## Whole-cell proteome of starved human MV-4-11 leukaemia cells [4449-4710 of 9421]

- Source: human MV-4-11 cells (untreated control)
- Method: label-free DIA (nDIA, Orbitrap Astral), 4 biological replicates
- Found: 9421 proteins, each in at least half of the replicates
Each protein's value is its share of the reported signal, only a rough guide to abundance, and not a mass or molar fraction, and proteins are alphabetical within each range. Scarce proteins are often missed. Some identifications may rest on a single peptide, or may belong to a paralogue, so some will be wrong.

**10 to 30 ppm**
- ABCC1 Multidrug resistance-associated protein 1
- ABI2 Abl interactor 2
- ACP3 Prostatic acid phosphatase
- ACRBP Acrosin-binding protein
- ACSS1 Acetyl-coenzyme A synthetase 2-like, mitochondrial
- ADAM17 Disintegrin and metalloproteinase domain-containing protein 17
- ADD3 Gamma-adducin
- ADNP2 Activity-dependent neuroprotector homeobox protein 2
- AGGF1 Angiogenic factor with G patch and FHA domains 1
- ALG6 Dolichyl pyrophosphate Man9GlcNAc2 alpha-1,3-glucosyltransferase
- ALKBH6 Probable RNA/DNA demethylase ALKBH6
- AMDHD2 N-acetylglucosamine-6-phosphate deacetylase
- ANKRD28 Serine/threonine-protein phosphatase 6 regulatory ankyrin repeat subunit A
- APBB1IP Amyloid beta A4 precursor protein-binding family B member 1-interacting protein
- ARID3A AT-rich interactive domain-containing protein 3A
- ATF7IP Activating transcription factor 7-interacting protein 1
- ATL2 Atlastin-2
- ATP2C1 Calcium-transporting ATPase type 2C member 1
- ATP5MC2 ATP synthase F(0) complex subunit C2, mitochondrial
- BAG4 BAG family molecular chaperone regulator 4
- BCKDHB 2-oxoisovalerate dehydrogenase subunit beta, mitochondrial
- BCR Breakpoint cluster region protein
- BET1 BET1 homolog
- BET1L BET1-like protein
- BLTP3A Bridge-like lipid transfer protein family member 3A
- BRD8 Bromodomain-containing protein 8
- BST1 ADP-ribosyl cyclase/cyclic ADP-ribose hydrolase 2
- BUD23 18S rRNA (guanine-N(7))-methyltransferase
- C10orf67 Uncharacterized protein C10orf67, mitochondrial
- C12orf57 Protein C10
- CAMK1 Calcium/calmodulin-dependent protein kinase type 1
- CANT1 Soluble calcium-activated nucleotidase 1
- CARD8 Caspase recruitment domain-containing protein 8
- CARD9 Caspase recruitment domain-containing protein 9
- CCM2 Cerebral cavernous malformations 2 protein
- CCNB1 G2/mitotic-specific cyclin-B1
- CD36 Platelet glycoprotein 4
- CDC20 Cell division cycle protein 20 homolog
- CDC45 Cell division control protein 45 homolog
- CDCA8 Borealin
- CDS2 Phosphatidate cytidylyltransferase 2
- CDYL Chromodomain Y-like protein
- CEBPB CCAAT/enhancer-binding protein beta
- CHSY1 Chondroitin sulfate synthase 1
- CKAP2 Cytoskeleton-associated protein 2
- CLCN7 H(+)/Cl(-) exchange transporter 7
- CMTR1 Cap-specific mRNA (nucleoside-2'-O-)-methyltransferase 1
- COG1 Conserved oligomeric Golgi complex subunit 1
- COX19 Cytochrome c oxidase assembly protein COX19
- COX8A Cytochrome c oxidase subunit 8A, mitochondrial
- CTSS Cathepsin S
- DCTN6 Dynactin subunit 6
- DGAT1 Diacylglycerol O-acyltransferase 1
- DGUOK Deoxyguanosine kinase, mitochondrial
- DIP2A Disco-interacting protein 2 homolog A
- DLGAP4 Disks large-associated protein 4
- DNTTIP1 Deoxynucleotidyltransferase terminal-interacting protein 1
- DOCK7 Dedicator of cytokinesis protein 7
- DOK1 Docking protein 1
- DPH2 2-(3-amino-3-carboxypropyl)histidine synthase subunit 2
- DTX3L E3 ubiquitin-protein ligase DTX3L
- DUS1L tRNA-dihydrouridine(16/17) synthase [NAD(P)(+)]-like
- DYM Dymeclin
- EDEM3 ER degradation-enhancing alpha-mannosidase-like protein 3
- EEF2K Eukaryotic elongation factor 2 kinase
- EHBP1 EH domain-binding protein 1
- EHMT2 Histone-lysine N-methyltransferase EHMT2
- EIF2AK4 eIF-2-alpha kinase GCN2
- ELP4 Elongator complex protein 4
- EMC10 ER membrane protein complex subunit 10
- EMC6 ER membrane protein complex subunit 6
- EMILIN2 EMILIN-2
- ERCC1 DNA excision repair protein ERCC-1
- ERGIC1 Endoplasmic reticulum-Golgi intermediate compartment protein 1
- ERI3 ERI1 exoribonuclease 3
- F11R Junctional adhesion molecule A
- F13A1 Coagulation factor XIII A chain
- FARS2 Phenylalanine--tRNA ligase, mitochondrial
- FASTKD2 FAST kinase domain-containing protein 2, mitochondrial
- FCGR2C Low affinity immunoglobulin gamma Fc region receptor II-c
- FEZ2 Fasciculation and elongation protein zeta-2
- FLYWCH2 FLYWCH family member 2
- FMNL1 Formin-like protein 1
- FMR1 Fragile X messenger ribonucleoprotein 1
- FNDC3A Fibronectin type-III domain-containing protein 3A
- FPGS Folylpolyglutamate synthase, mitochondrial
- FSAF1 40S small subunit processome assembly factor 1
- FYB1 FYN-binding protein 1
- GALNS N-acetylgalactosamine-6-sulfatase
- GATB Glutamyl-tRNA(Gln) amidotransferase subunit B, mitochondrial
- GBP2 Guanylate-binding protein 2
- GCAT 2-amino-3-ketobutyrate coenzyme A ligase, mitochondrial
- GGA3 ADP-ribosylation factor-binding protein GGA3
- GGPS1 Geranylgeranyl pyrophosphate synthase
- GGT5 Glutathione hydrolase 5 proenzyme
- GIMAP8 GTPase IMAP family member 8
- GIPC1 PDZ domain-containing protein GIPC1
- GNB4 Guanine nucleotide-binding protein subunit beta-4
- GOLGA8O Golgin subfamily A member 8O
- GPR107 Protein GPR107
- GPR89A/GPR89B Golgi pH regulator A
- GTF2E2 Transcription initiation factor IIE subunit beta
- HACD2 Very-long-chain (3R)-3-hydroxyacyl-CoA dehydratase 2
- HAUS5 HAUS augmin-like complex subunit 5
- HAX1 HCLS1-associated protein X-1
- HEATR5B HEAT repeat-containing protein 5B
- HELZ2 3'-5' exoribonuclease HELZ2
- HIP1 Huntingtin-interacting protein 1
- HIRA Protein HIRA
- HIRIP3 HIRA-interacting protein 3
- HMCES Abasic site processing protein HMCES
- HSDL1 Inactive hydroxysteroid dehydrogenase-like protein 1
- IL4I1 L-amino-acid oxidase
- IMPA2 Inositol monophosphatase 2
- INCENP Inner centromere protein
- INTS6 Integrator complex subunit 6
- IRAG2 Inositol 1,4,5-triphosphate receptor associated 2
- ITSN1 Intersectin-1
- KAT7 Histone acetyltransferase KAT7
- KCNE5 Potassium voltage-gated channel subfamily E regulatory beta subunit 5
- KDELR2 ER lumen protein-retaining receptor 2
- KDM5C Lysine-specific demethylase 5C
- KDSR 3-ketodihydrosphingosine reductase
- KMT2A Histone-lysine N-methyltransferase 2A
- L3HYPDH Trans-3-hydroxy-L-proline dehydratase
- LCMT1 Leucine carboxyl methyltransferase 1
- LENG8 Leukocyte receptor cluster member 8
- LPP Lipoma-preferred partner
- LRCH3 DISP complex protein LRCH3
- LRIG1 Leucine-rich repeats and immunoglobulin-like domains protein 1
- LUZP1 Leucine zipper protein 1
- LYST Lysosomal-trafficking regulator
- MAN1B1 Endoplasmic reticulum mannosyl-oligosaccharide 1,2-alpha-mannosidase
- MAP2K4 Dual specificity mitogen-activated protein kinase kinase 4
- MAP3K2 Mitogen-activated protein kinase kinase kinase 2
- MAX Protein max
- MCRIP1 Mapk-regulated corepressor-interacting protein 1
- MEA1 Male-enhanced antigen 1
- MEAF6 Chromatin modification-related protein MEAF6
- MEAK7 MTOR-associated protein MEAK7
- MED16 Mediator of RNA polymerase II transcription subunit 16
- MIA2 Melanoma inhibitory activity protein 2
- MIDEAS Mitotic deacetylase-associated SANT domain protein
- MIOS GATOR2 complex protein MIOS
- MOB4 MOB-like protein phocein
- MS4A3 Membrane-spanning 4-domains subfamily A member 3
- MTG1 Mitochondrial ribosome-associated GTPase 1
- MTHFR Methylenetetrahydrofolate reductase (NADPH)
- MYO9A Unconventional myosin-IXa
- NAT1 Arylamine N-acetyltransferase 1
- NAT14 Probable N-acetyltransferase 14
- NDC80 Kinetochore protein NDC80 homolog
- NDUFA1 NADH dehydrogenase [ubiquinone] 1 alpha subcomplex subunit 1
- NF2 Merlin
- NFIA Nuclear factor 1 A-type
- NFIC Nuclear factor 1 C-type
- NFKBIB NF-kappa-B inhibitor beta
- NPC1 NPC intracellular cholesterol transporter 1
- NSMAF Protein FAN
- NSUN4 5-cytosine rRNA methyltransferase NSUN4
- NT5DC1 5'-nucleotidase domain-containing protein 1
- NUDT12 NAD-capped RNA hydrolase NUDT12
- NUDT9 ADP-ribose pyrophosphatase, mitochondrial
- PANK4 4'-phosphopantetheine phosphatase
- PBX2 Pre-B-cell leukemia transcription factor 2
- PCBD2 Pterin-4-alpha-carbinolamine dehydratase 2
- PCIF1 mRNA (2'-O-methyladenosine-N(6)-)-methyltransferase
- PCNT Pericentrin
- PDCD2L Programmed cell death protein 2-like
- PDE4DIP Myomegalin
- PDLIM5 PDZ and LIM domain protein 5
- PEX5 Peroxisomal targeting signal 1 receptor
- PI4K2A Phosphatidylinositol 4-kinase type 2-alpha
- PIEZO1 Piezo-type mechanosensitive ion channel component 1
- PIGBOS1 Protein PIGBOS1
- PIK3CD Phosphatidylinositol 4,5-bisphosphate 3-kinase catalytic subunit delta isoform
- PKN2 Serine/threonine-protein kinase N2
- PLA2G4A Cytosolic phospholipase A2
- PLS3 Plastin-3
- POLR3B DNA-directed RNA polymerase III subunit RPC2
- POTEF POTE ankyrin domain family member F
- PPFIA1 Liprin-alpha-1
- PPFIBP1 Liprin-beta-1
- PPP1R21 Protein phosphatase 1 regulatory subunit 21
- PPP2R5A Serine/threonine-protein phosphatase 2A 56 kDa regulatory subunit alpha isoform
- PPP4R3B Serine/threonine-protein phosphatase 4 regulatory subunit 3B
- PRKCA Protein kinase C alpha type
- PRKCI Protein kinase C iota type
- PRORP Mitochondrial ribonuclease P catalytic subunit
- PSMG4 Proteasome assembly chaperone 4
- PYHIN1 Pyrin and HIN domain-containing protein 1
- QRSL1 Glutamyl-tRNA(Gln) amidotransferase subunit A, mitochondrial
- RAB37 Ras-related protein Rab-37
- RABEPK Rab9 effector protein with kelch motifs
- RABGAP1 Rab GTPase-activating protein 1
- RALGAPB Ral GTPase-activating protein subunit beta
- RAPGEF6 Rap guanine nucleotide exchange factor 6
- RASA1 Ras GTPase-activating protein 1
- RFX3 Transcription factor RFX3
- RGS14 Regulator of G-protein signaling 14
- RMI2 RecQ-mediated genome instability protein 2
- RMND5A E3 ubiquitin-protein transferase RMND5A
- RSRC2 Arginine/serine-rich coiled-coil protein 2
- SAMD1 Sterile alpha motif domain-containing protein 1
- SETDB1 Histone-lysine N-methyltransferase SETDB1
- SGF29 SAGA-associated factor 29
- SHPRH E3 ubiquitin-protein ligase SHPRH
- SIDT2 SID1 transmembrane family member 2
- SIRT3 NAD-dependent protein deacetylase sirtuin-3, mitochondrial
- SLBP Histone RNA hairpin-binding protein
- SLC12A2 Solute carrier family 12 member 2
- SLC12A7 Solute carrier family 12 member 7
- SLC30A5 Proton-coupled zinc antiporter SLC30A5
- SLC33A1 Acetyl-coenzyme A transporter 1
- SLC39A10 Zinc transporter ZIP10
- SMC6 Structural maintenance of chromosomes protein 6
- SMYD3 Histone-lysine N-methyltransferase SMYD3
- SNX8 Sorting nexin-8
- SPECC1 Cytospin-B
- SPNS1 Protein spinster homolog 1
- SPNS3 Protein spinster homolog 3
- SSBP3 Single-stranded DNA-binding protein 3
- SSNA1 Microtubule nucleation factor SSNA1
- STARD3NL STARD3 N-terminal-like protein
- STAT5B Signal transducer and activator of transcription 5B
- TAF12 Transcription initiation factor TFIID subunit 12
- TARBP1 tRNA (guanosine(18)-2'-O)-methyltransferase TARBP1
- TBC1D17 TBC1 domain family member 17
- TIMMDC1 Complex I assembly factor TIMMDC1, mitochondrial
- TMEM165 Putative divalent cation/proton antiporter TMEM165
- TMEM230 Transmembrane protein 230
- TNC Tenascin
- TRAPPC6A Trafficking protein particle complex subunit 6A
- TRAPPC6B Trafficking protein particle complex subunit 6B
- TRIP10 Cdc42-interacting protein 4
- TSC2 Tuberin
- UBAC2 Ubiquitin-associated domain-containing protein 2
- UBAP1 Ubiquitin-associated protein 1
- UBE2E2 Ubiquitin-conjugating enzyme E2 E2
- UBE2H Ubiquitin-conjugating enzyme E2 H
- UBE2Q2 Ubiquitin-conjugating enzyme E2 Q2
- UBL7 Ubiquitin-like protein 7
- UFSP2 Ufm1-specific protease 2
- UHRF2 E3 ubiquitin-protein ligase UHRF2
- VPS13A Intermembrane lipid transfer protein VPS13A
- WARS2 Tryptophan--tRNA ligase, mitochondrial
- WASHC3 WASH complex subunit 3
- WDR44 WD repeat-containing protein 44
- WDR89 WD repeat-containing protein 89
- XPNPEP3 Xaa-Pro aminopeptidase 3
- XXYLT1 Xyloside xylosyltransferase 1
- YBEY Endoribonuclease YbeY
- YIPF3 Protein YIPF3
- ZFAND1 AN1-type zinc finger protein 1
- ZFYVE19 Abscission/NoCut checkpoint regulator
- ZMAT2 Zinc finger matrin-type protein 2
- ZMYM4 Zinc finger MYM-type protein 4
- ZNF318 Zinc finger protein 318
- ZNF346 Zinc finger protein 346
- ZNF384 Zinc finger protein 384
- ZNF687 Zinc finger protein 687
- ZYG11B Protein zyg-11 homolog B